== Transcription termination factor MTERF8, chloroplastic (MTERF8) in Arabidopsis thaliana ==

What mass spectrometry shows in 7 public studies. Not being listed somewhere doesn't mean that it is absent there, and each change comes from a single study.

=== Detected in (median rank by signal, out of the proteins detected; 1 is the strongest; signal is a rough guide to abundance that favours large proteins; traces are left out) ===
seedling	#3000 of 6200 (4 studies, 1900 to 4400)
whole plant	#5100 of 10000 (1 study)

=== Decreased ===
Arabidopsis thaliana Col-0 plants; nitrogen starvation vs control with nitrogen: 4.2× (n=4)
Arabidopsis thaliana plants; nitrogen starvation vs control with nitrogen, in atg5 knockout: quantified only in atg5 control (n=4)
Arabidopsis thaliana plants; nitrogen starvation vs control with nitrogen, in atg7 knockout: quantified only in atg7 control (n=4)

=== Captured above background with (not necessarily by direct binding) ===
pull-downs with beads from nucleoplasmic protein extract of Arabidopsis thaliana; AtGRP7 RNA-bait pull-down vs empty beads: 3.3× (n=4)